== Sus scrofa NOMO1 – Uncharacterized protein ==

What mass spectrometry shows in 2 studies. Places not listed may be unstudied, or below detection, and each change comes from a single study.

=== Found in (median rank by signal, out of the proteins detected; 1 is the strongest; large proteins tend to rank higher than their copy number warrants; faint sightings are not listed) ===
* left atrium — no. 2000 of 5200 (1 study)
* right atrium — no. 2000 of 5200 (1 study)
* right ventricle — no. 2200 of 5000 (1 study)
* peripheral blood mononuclear cells — no. 1600 of 2800 (1 study)
* left ventricle — no. 2200 of 5000 (1 study)